== fadB (Fatty acid oxidation complex subunit alpha) in Pseudomonas aeruginosa ==

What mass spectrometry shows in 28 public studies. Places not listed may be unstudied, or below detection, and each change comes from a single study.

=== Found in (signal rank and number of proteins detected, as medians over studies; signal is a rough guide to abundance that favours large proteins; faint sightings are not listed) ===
pellicle biofilm | #120 of 1800 (1 study)
cultured cells (Pseudomonas aeruginosa with Pseudomonas phage WCHPA-P1) | #260 of 3400 (1 study)
cultured cells | #220 of 2600 (21 studies, middle half 120 to 350)
cultured cells (Pseudomonas aeruginosa with Pseudomonas phage phiKZ) | #300 of 3000 (2 studies, 240 to 370)
intracellular in epithelial cells (Pseudomonas aeruginosa with Homo sapiens) | #550 of 4200 (1 study)

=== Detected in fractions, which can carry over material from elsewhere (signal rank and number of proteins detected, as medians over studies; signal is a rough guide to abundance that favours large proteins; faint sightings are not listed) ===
cultured cells, culture medium | #62 of 520 (2 studies, 33 to 90)
cultured cells, membranes | #480 of 3600 (1 study)
cultured cells, soluble fraction | #420 of 2200 (1 study)
cultured cells, extracellular vesicles | #460 of 1800 (1 study)

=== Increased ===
oxaborole-resistant mutant 5 vs wild type — Pseudomonas aeruginosa cultured in LB medium to early stationary phase — 2× (n=4)
oxaborole-resistant mutant 7 vs wild type — Pseudomonas aeruginosa cultured in LB medium to early stationary phase — 2.1× (n=4)
oxaborole-resistant mutant 10 vs wild type — Pseudomonas aeruginosa cultured in LB medium to early stationary phase — 1.6× (n=4)
oxaborole-resistant mutant 11 vs wild type — Pseudomonas aeruginosa cultured in LB medium to early stationary phase — 2.2× (n=4)

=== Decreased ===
nutrient-replete growth vs 48 h nitrogen starvation — Pseudomonas aeruginosa UCBPP-PA14 cells in MOPS minimal medium — 1.6× (n=4)

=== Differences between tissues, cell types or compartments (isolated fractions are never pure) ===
polyphosphate granule-enriched pellet vs whole cell lysate — Pseudomonas aeruginosa UCBPP-PA14 cells grown in minimal medium — quantified only in Whole lysate (n=2)